**Homo sapiens DNA-dependent metalloprotease SPRTN (SPRTN) [Q9H040]**

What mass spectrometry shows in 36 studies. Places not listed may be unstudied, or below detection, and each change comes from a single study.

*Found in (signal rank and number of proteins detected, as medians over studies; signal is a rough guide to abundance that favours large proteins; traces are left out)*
* Merkel cell carcinoma xenograft tumor (Homo sapiens with Mus musculus) [no. 3700 of 11000 (1 study)]
* A549-ACE2 cells (Homo sapiens with Severe acute respiratory syndrome coronavirus 2) [no. 2600 of 5200 (1 study)]
* HEK293 cells [no. 4200 of 7000 (3 studies, 600 to 7400)]
* MAST109 cells [no. 4900 of 8700 (1 study)]
* Mast97 cells [no. 5100 of 8700 (1 study)]
* HEK293T cells [no. 4700 of 7300 (5 studies, 3100 to 6900)]
* MDA-MB-468 cells [no. 6200 of 11000 (1 study)]
* SH-SY5Y cells [no. 5600 of 8700 (1 study)]
* Jurkat cells [no. 5400 of 7700 (1 study)]
* KCNR cells [no. 5700 of 8700 (1 study)]
* T-REx-293 cells [no. 5800 of 8900 (1 study)]

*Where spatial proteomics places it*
* nucleus [NCI-H1568 cells, NCI-H2009 cells, Flp-In 293 cells]

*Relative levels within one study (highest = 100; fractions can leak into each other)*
* SUM149PT cells 100, BT-20 cells 91, HCC38 cells 82, T47D cells 65, down to MCF7 cells 50

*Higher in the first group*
* MG132 vs DMSO in complete medium, in human HEK293T cells: 1.7× (n=4)
* elesclomol with CuCl2 vs vehicle (DMSO), in human HT-1080 fibrosarcoma cells: 2.4× (n=3)
* 8 uM Bortezomib (4 h) vs untreated, proliferative cells, in human IMR90 lung fibroblasts: quantified only in Prolif. + Bortezomib (n=4)
* 8 uM Bortezomib (4 h) vs untreated, senescent cells, in human IMR90 lung fibroblasts: quantified only in Senescent + Bortezomib (n=4)
* squamous cell carcinoma vs adenocarcinoma, in early-stage non-small cell lung cancer tumours: 1.4× (n=32)
* 3 nM carfilzomib (16 h) vs DMSO, in human OPM2 multiple myeloma cells: 1.7× (n=3)
* 5 uM brequinar (7 days) vs DMSO, in human PaTu-8902 pancreatic cancer cells: 1.3× (n=3)

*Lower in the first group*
* gefitinib (48 h) vs untreated, both with control siRNA, in human A431 epidermoid carcinoma cells: 1.3× (n=3)
* BI03058451 (1 µM, 24 h) vs DMSO, in human HEK293 cells: 1.9× (n=3)
* cycloheximide (100 µg/ml, 24 h) vs DMSO, in human HEK293 cells: 1.7× (n=3)
* CC-885 (1 µM, 24 h) vs DMSO, in human HEK293 cells: 1.7× (n=3)
* doxycycline-induced SPG7 E409Q vs uninduced (DMSO), in human HEK cells with inducible His-tagged SPG7: 1.8× (n=5)
* chronic heat stress 39 °C for 4 days vs 37 °C, wild type, in human HEK293T cells: 2.2× (n=3)
* chronic heat stress 39 °C for 1 day vs 37 °C, Hsp90α knockout, in human HEK293T cells: 2.8× (n=3)
* chronic heat stress 39 °C for 4 days vs 37 °C, Hsp90α knockout, in human HEK293T cells: 2.4× (n=3)
* chronic heat stress 39 °C for 1 day vs 37 °C, Hsp90β knockout, in human HEK293T cells: 3.7× (n=3)
* chronic heat stress 39 °C for 4 days vs 37 °C, Hsp90β knockout, in human HEK293T cells: 2.7× (n=3)
* DMAC1 knockout vs wild type, in human HEK293T cells: quantified only in wild type (n=3)
* NDUFB10 knockout vs wild type, in human HEK293T cells: quantified only in wild type (n=3)
* passage 0 vs day 17 of differentiation, in human induced pluripotent stem cells differentiated into keratinocytes in culture: 2.2× (n=5)
* YKL-06-102 (24 h) vs DMSO, in human MM.1S multiple myeloma cells: 1.3× (n=2)

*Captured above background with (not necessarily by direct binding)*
* Ub-ADPr probe pull-down vs Ub75 control probe, without H2O2, in streptavidin pull-downs of biotinylated ubiquitin probes from human cell lysate: quantified only in Ub-ADPr no H2O2 (n=3)
* nucleosome pull-down vs empty beads, in streptavidin-bead pull-downs from human HEK293T cell lysate: quantified only in nucleosome (n=3)
* TurboID::SQSTM1 pull-down vs TurboID alone, in streptavidin pull-downs of biotinylated proteins from human HEK-293T cells transduced with lentiviral constructs: 2.5× (n=4)
* SPRTN E112A pull-down vs control pull-down, both with etoposide, in anti-FLAG pull-downs from human MDA-MB-231 cells: quantified only in SPRTN E112A etoposide (n=3)
* TurboID-TRIM52 pull-down vs TurboID-EGFP pull-down, both with epoxomicin, in streptavidin pull-downs of biotinylated proteins from human RKO cells expressing TurboID-TRIM52 vs streptavidin pull-downs of biotinylated proteins from human RKO cells expressing TurboID-EGFP: 3.4× (n=3)

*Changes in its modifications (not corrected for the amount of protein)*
* K424 ubiquitination (GlyGly-Lys) (Q9H040): SARS-CoV-2 infection (24 h) vs mock, in human A549-ACE2 cells: 2.7× lower (n=4)
* S268 phosphorylation (Q9H040): 30 min anti-IgM stimulation vs unstimulated, both with DMSO solvent, in human BL-2 Burkitt lymphoma cells: 2× lower (n=2)
* S268 phosphorylation (Q9H040): vvDD-IL2 vaccinia virus infection vs mock, in human PANC-1 pancreatic carcinoma cells: 1.8× lower (n=4)
* S268 phosphorylation (Q9H040): USP7 inhibitor (2 h) vs untreated, in human retinal pigment epithelial cells: 1.5× higher (n=3)
* S268 phosphorylation (Q9H040): USP7 inhibitor (4 h) vs untreated, in human retinal pigment epithelial cells: 1.8× higher (n=2)